**Cell adhesion molecule 4 (Cadm4), Mus musculus**

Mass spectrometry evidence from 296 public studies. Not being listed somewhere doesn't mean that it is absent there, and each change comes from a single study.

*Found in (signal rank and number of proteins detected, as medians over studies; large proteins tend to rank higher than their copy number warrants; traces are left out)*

• sciatic nerve  rank 150 of 5500 (6 studies, 70 to 360)
• peripheral nerve  rank 110 of 2900 (1 study)
• dorsal root ganglion  rank 510 of 7900 (3 studies, 350 to 750)
• midbrain  rank 430 of 5100 (1 study)
• corpus callosum  rank 500 of 5100 (2 studies, 410 to 590)
• hypothalamus  rank 560 of 5000 (8 studies, middle half 460 to 740)
• brainstem  rank 580 of 5000 (2 studies, 570 to 590)
• brain interstitial fluid  rank 200 of 510 (1 study)
• cerebrospinal fluid  rank 270 of 900 (8 studies, middle half 220 to 320)
• cerebellum  rank 540 of 3500 (12 studies, middle half 390 to 610)
• spinal cord  rank 530 of 3300 (6 studies, 290 to 820)
• urine  rank 250 of 640 (3 studies, 240 to 930)
• thalamus  rank 760 of 5200 (2 studies, 430 to 1100)
• cerebral microvessels  rank 530 of 2300 (1 study)
• ventral mesencephalon  rank 460 of 1500 (1 study)
• medial forebrain bundle  rank 470 of 1500 (1 study)
• brain  rank 820 of 4400 (47 studies, middle half 610 to 1300)
• hippocampus  rank 820 of 4200 (44 studies, middle half 630 to 1100)
• striatum  rank 880 of 4700 (11 studies, middle half 700 to 1200)
• nucleus accumbens  rank 590 of 1900 (3 studies, 550 to 780)
• cerebral cortex  rank 950 of 4800 (14 studies, middle half 600 to 1600)
• frontal cortex  rank 1000 of 5400 (2 studies, 600 to 1400)
• ventral tegmental area  rank 810 of 3200 (1 study)
• embryonic cerebral cortex  rank 1200 of 6200 (2 studies, 960 to 1400)
• caudate putamen  rank 610 of 1500 (1 study)
• kidney glomerulus  rank 1500 of 8800 (1 study)
• quadriceps muscle  rank 1100 of 4000 (1 study)
• astrocytes  rank 1500 of 6800 (2 studies, 1300 to 1600)
• cortex  rank 1000 of 3400 (4 studies, 400 to 1300)
• circle of Willis  rank 1200 of 4000 (1 study)
• mixed forebrain culture  rank 1100 of 3300 (1 study)
• glomerulus  rank 1500 of 6200 (4 studies, 1300 to 2600)
• cortical astrocytes  rank 1500 of 6500 (1 study)
• suprachiasmatic nucleus  rank 800 of 1500 (1 study)
• cortical neurons  rank 1500 of 5500 (7 studies, 810 to 3400)
• mesangial cells  rank 1200 of 3500 (1 study)
• cortical cultures  rank 1400 of 4200 (1 study)
• hippocampal slice culture  rank 900 of 1800 (1 study)
• motor cortex  rank 1000 of 2100 (1 study)
• Purkinje cells  rank 1200 of 2600 (1 study)
• hippocampal neurons  rank 2000 of 7300 (2 studies, 1500 to 2500)
• medial prefrontal cortex  rank 1200 of 2400 (1 study)
• prefrontal cortex  rank 1800 of 5600 (4 studies, 1100 to 2500)
• cortical cultures (Mus musculus with Human alphaherpesvirus 1)  rank 1500 of 4100 (1 study)
• dentate gyrus  rank 1500 of 3800 (2 studies, 1100 to 1900)
• hippocampal CA pyramidal cell layer  rank 1500 of 3800 (1 study)
• blood plasma  rank 1300 of 2400 (1 study)
• olfactory bulb  rank 1600 of 3600 (3 studies, 1000 to 1600)
• cortical neurons (Mus musculus with West Nile virus)  rank 1900 of 4800 (1 study)
• cortico-hippocampal neurons  rank 1700 of 3800 (1 study)
• muscle  rank 1600 of 3500 (1 study)
• cultured hippocampal neurons  rank 1800 of 4400 (1 study)
• spinal cord stem cell cultures  rank 2000 of 4900 (1 study)
• podocytes  rank 1700 of 3500 (1 study)
• glomeruli  rank 2800 of 9700 (1 study)
• kidney  rank 2200 of 5800 (18 studies, middle half 1900 to 2800)
• kidney tubules  rank 2400 of 6100 (2 studies, 2300 to 2500)
• neural stem cells  rank 2600 of 6500 (2 studies, 2100 to 3100)
• dentate gyrus granule cell layer  rank 2000 of 3700 (1 study)
• microglia  rank 2600 of 6500 (4 studies, 1400 to 6100)
• retina  rank 2600 of 5800 (7 studies, 2100 to 3200)
• forebrain  rank 2400 of 4700 (2 studies, 930 to 3800)
• neuroblastoma tumor  rank 3200 of 8200 (2 studies, 2800 to 3600)
• subcutaneous white adipose tissue  rank 2800 of 6100 (3 studies, 2300 to 3700)
• submandibular gland  rank 2200 of 3900 (1 study)
• subcutaneous adipose tissue  rank 2900 of 6200 (2 studies, 1400 to 4300)
• GT1-7 cells  rank 2300 of 4200 (1 study)
• gastrocnemius muscle  rank 2300 of 3800 (2 studies, 2200 to 2400)
• cancer-associated fibroblasts  rank 2800 of 5500 (1 study)
• colon  rank 2500 of 4000 (2 studies, 1700 to 3200)
• primary neurons  rank 3800 of 9200 (1 study)
• MH22a cells  rank 3200 of 6300 (1 study)
• B16-F10 cells  rank 3500 of 7400 (1 study)
• sublingual gland  rank 2600 of 3900 (1 study)
• lung tumor  rank 2800 of 4400 (1 study)
• mIMCD3 cells  rank 3400 of 5500 (1 study)
• paw skin  rank 3800 of 6900 (2 studies, 3600 to 4100)
• NSC-34 cells  rank 3700 of 6300 (1 study)
• spleen  rank 4400 of 8100 (5 studies, 2800 to 4600)
• N9 microglia  rank 4000 of 6300 (1 study)
• C2C12 cells  rank 4000 of 6100 (2 studies, 3000 to 5000)
• brown adipose tissue  rank 4400 of 7000 (2 studies, 4000 to 4700)
• embryonic stem cells  rank 4200 of 6100 (3 studies, 2900 to 4200)
• ML-1 cells  rank 4700 of 7100 (1 study)
• embryo head  rank 5000 of 7400 (1 study)
• hippocampal graft (Homo sapiens with Mus musculus)  rank 5200 of 7600 (1 study)
• visceral adipose tissue  rank 5800 of 8700 (1 study)

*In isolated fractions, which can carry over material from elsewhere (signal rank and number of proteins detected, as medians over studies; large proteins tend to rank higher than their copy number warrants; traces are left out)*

• sciatic nerve, myelin  rank 30 of 1000 (1 study)
• brain and spinal cord, myelin  rank 150 of 4400 (1 study)
• brain, myelin  rank 110 of 640 (3 studies, 84 to 160)
• cerebellum, synaptic membranes  rank 350 of 3000 (1 study)
• brain, membranes  rank 410 of 3900 (3 studies, 390 to 640)
• B16-F1R2 cells, extracellular vesicles  rank 350 of 1500 (1 study)
• cerebral cortex, synaptosomes  rank 810 of 8100 (1 study)
• embryonic stem cells, cell surface  rank 300 of 1000 (1 study)
• striatum, synaptic membranes  rank 490 of 2700 (2 studies, 440 to 530)
• cortical cultures, culture medium  rank 470 of 2500 (1 study)
• hippocampus, P2 membrane fraction  rank 530 of 2900 (1 study)
• synaptosomes  rank 480 of 2300 (2 studies, 450 to 520)
• brain, extracellular vesicles  rank 550 of 2900 (2 studies, 360 to 740)
• brain, synaptoneurosomes  rank 740 of 4300 (1 study)
• hippocampus, synaptosomes  rank 730 of 4000 (4 studies, 520 to 1000)
• forebrain, integral membranes  rank 510 of 1900 (1 study)
• hippocampus, synaptic membranes  rank 660 of 2900 (1 study)
• brain, mitochondria  rank 660 of 2700 (2 studies, 530 to 790)
• spinal cord, insoluble fraction  rank 790 of 3800 (1 study)
• cortical cultures, culture medium (Mus musculus with Human alphaherpesvirus 1)  rank 660 of 2600 (1 study)
• striatum, synaptosomes  rank 1200 of 7800 (1 study)
• E0771 LM2 cells, plasma membrane  rank 790 of 3300 (1 study)
• prefrontal cortex, synaptic membranes  rank 760 of 3100 (1 study)
• astrocytes, culture medium  rank 800 of 3400 (1 study)
• frontal cortex, synaptosomes  rank 830 of 3000 (1 study)
• cortical neuron soma, soma  rank 1200 of 5800 (1 study)
• inferior colliculus, synaptosome-enriched P2 fraction  rank 1100 of 4700 (1 study)
• cerebral cortex, synaptoneurosomes  rank 1500 of 8600 (1 study)
• brain microvessels, microvascular fragments  rank 1800 of 9100 (1 study)
• cerebral cortex, cytosol  rank 1800 of 8200 (1 study)
• hippocampus, cytosol  rank 2100 of 7800 (1 study)

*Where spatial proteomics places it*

• plasma membrane  cortical neurons, primary neurons

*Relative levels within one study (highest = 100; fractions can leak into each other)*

• mesangial cells 100, podocytes 44
• brain 100, kidney 25, liver 17
• brain 100, kidney 40, liver 29
• brain 100, subcutaneous white adipose tissue 12, spleen 8, kidney 5, down to large intestine 3
• sciatic nerve 100, dorsal root ganglion 28, dorsal spinal cord 23, paw skin 1
• cerebellum 100, tectum 73, septum 58, striatum 55, down to olfactory bulb 31
• fractions of 4T1 cells: motile vesicles 100, blebbisomes 21, small extracellular vesicles 8, large extracellular vesicles 6, down to 2800 g pellet 5

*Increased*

• myelin purified from brains of mice | Fa2h knockout vs wild type, at 13 months of age | 1.4x (n=3)
• brain of C57BL/6J mice | 4 weeks vs 1 week of age | 2.4x (n=9)
• astrocytes cultured from postnatal cerebral cortex of C57BL/6J mice | EGF + bFGF vs bFGF alone (10-day culture) | 1.6x (n=4)
• mouse CCE embryonic stem cells | wild-type LSD1 rescue vs Lsd1 knockout | 1.3x (n=4)
• kidney of C57BL/6J mice | 4 weeks vs 1 week of age | 3.7x (n=10)
• liver of adult male CD2F1 mice | C26 tumour-bearing cachexia vs PBS control, both vehicle-treated | quantified only in cachexia vehicle (n=4)
• polysome fraction from neocortex of CD-1 mice | E17 vs E15.5 | 1.9x (n=3)
• cultured NG2-positive pericytes from mouse skin | siRNA knockdown vs negative control siRNA | 1.6x (n=3)
• back skin of adult mice | cligosiban vs vehicle gel, both with imiquimod | 2x (n=6)
• back skin of adult mice | anti-IL-17RA antibody vs vehicle gel, both with imiquimod | 1.5x (n=6)
• tail tendon of 18-week-old female C57BL/6J mice, high-salt and SDS extract fraction | oim/oim vs wild type, C57BL/6J background | 3.1x (n=3)

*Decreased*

• brain of mice | aged vs postnatal day 25 | 3.6x (n=3)
• conditioned serum-free medium of differentiated C2C12 myotubes | insulin (10 nM, 6 h) vs untreated | 3x (n=5)
• corpus callosum of mice | lysolecithin lesion at 14 dpi vs no injection | 1.7x (n=5)
• mouse CCE embryonic stem cells | Lsd1 knockout vs wild type | 1.5x (n=4)
• heart tissue of mice | heterozygous Chchd10 mutant knock-in vs wild type | 1.3x (n=4)
• kidney of mice with hepatocyte-specific Uox deletion and control mice | liver-specific Uox knockout vs control | 1.6x (n=6)
• liver of mice | CDAHFD vs regular chow | 1.6x (n=6)
• pancreas of mice | cerulein-induced acute pancreatitis vs sham | 1.7x (n=6)
• primary hepatocytes isolated from liver of adult male C57BL/6NTac mice and 2D-cultured vs liver of adult male C57BL/6NTac mice | 24 h 2D culture of primary hepatocytes vs whole liver | quantified only in Liver (n=8)
• secretome of primary mouse neurons in culture | iRhom1 knockout vs wild type | 2.5x (n=6)
• back skin of adult mice | imiquimod with vehicle gel vs vehicle gel only | 1.6x (n=6)
• 24 h urine collections from adult LRP2(fl/fl);apoE-Cre mice | proximal tubule megalin deletion vs Cre-negative control, before cardiac arrest and CPR | 3.1x (n=2)

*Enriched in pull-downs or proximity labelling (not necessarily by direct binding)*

• streptavidin pull-downs of biotinylated proteins from cortex of adult mice with astrocyte-specific AAV expression | astrocyte TurboID pull-down vs tdTomato control pull-down, both PBS-injected | 5.6x (n=3)
• streptavidin pull-downs of biotinylated proteins from cortex of adult mice with astrocyte-specific AAV expression | astrocyte TurboID pull-down vs tdTomato control pull-down, both LPS-injected | 9.2x (n=3)
• streptavidin pull-downs of biotinylated proteins from isolated cortical blood vessels of adult mice with astrocyte-specific AAV expression | astrocyte TurboID endfoot pull-down vs tdTomato control pull-down, both PBS-injected | 3.5x (n=3)
• streptavidin pull-downs of biotinylated proteins from isolated cortical blood vessels of adult mice with astrocyte-specific AAV expression | astrocyte TurboID endfoot pull-down vs tdTomato control pull-down, both LPS-injected | 6.1x (n=3)
• cerebellum homogenates of 5-week-old mice | photosensitizer compound 2 vs control compound | 20x (n=3)
• biotin-labeled proteins enriched from mouse cerebellum after in vivo photo-proximity labeling with GRID2 nanobody Nb381-DBF and labeling reagent 2 | light irradiation (100 mA) vs no light | 10x (n=2)
• biotin-labeled proteins enriched from mouse cerebellum after in vivo photo-proximity labeling with GRID2 nanobody Nb381-DBF and labeling reagent 2 | light irradiation (50 mA) vs 0 mA | 5.9x (n=2)
• biotin-labeled proteins enriched from mouse cerebellum after in vivo photo-proximity labeling with GRID2 nanobody Nb381-DBF and labeling reagent 3 (Hyd-PEG4-dBt) | light irradiation (100 mA) vs no light | 2x (n=2)
• biotin-labeled proteins enriched from mouse cerebellum after in vivo photo-proximity labeling with labeling reagent 2 | Nb381-DBF (GRID2-targeted) vs MBF-COOH photosensitizer | 2.2x (n=2)
• primary hippocampal neurons from wild-type neonatal mice cultured to DIV12, biotinylated by antibody-guided proximity labeling | anti-IgLON5 antibody-induced IgLON5 cluster proximity labeling vs control IgG labeling | 8.8x (n=4)
• sciatic nerve axoplasm of mice, pulled down with biotinylated RNA | B2 SINE 5' fragment RNA pull-down vs biotin-only pull-down | 3.1x (n=3)
• sciatic nerve axoplasm of mice, pulled down with biotinylated RNA | B2 SINE 3' fragment RNA pull-down vs biotin-only pull-down | 2.4x (n=3)

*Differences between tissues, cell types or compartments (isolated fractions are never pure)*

• extracellular vesicles from mouse 4T1 breast cancer cells | MoVes vs small EVs | 13x higher (n=3)
• extracellular vesicles from mouse 4T1 breast cancer cells | MoVes vs large EVs | 15x higher (n=3)
• Mus musculus | brain capillary fraction vs whole brain lysate | 3.8x lower (n=4)
• Mus musculus | isolated brain endothelial cells vs full brain tissue | 25x lower (n=4)
• Mus musculus synaptic membranes | cerebellum vs hippocampus, males | 1.8x higher (n=4)
• Mus musculus | cerebellum vs frontal cortex | 2x higher (n=8)
• Mus musculus | kidney vs brain | 4x lower (n=2)
• Mus musculus | kidney vs brain | 2.5x lower (n=2)
• Mus musculus nuclear extract | kidney vs liver, ZT4 | quantified only in Kidney ZT4 (n=3)
• Mus musculus nuclear extract | kidney vs liver, ZT7 | quantified only in Kidney ZT7 (n=3)
• Mus musculus nuclear extract | kidney vs liver, ZT10 | quantified only in Kidney ZT10 (n=3)
• Mus musculus | liver vs brain | 5.8x lower (n=2)
• Mus musculus | liver vs brain | 3.5x lower (n=2)
• Mus musculus | lung vs kidney | quantified only in kidney (n=3)
• Mus musculus | mesangial cells vs endothelial cells | quantified only in mesangial (n=5)
• mouse neural stem cells | nucleus vs cytosol | 1.7x higher (n=4)
• Mus musculus | podocytes vs endothelial cells | quantified only in podocyte (n=5)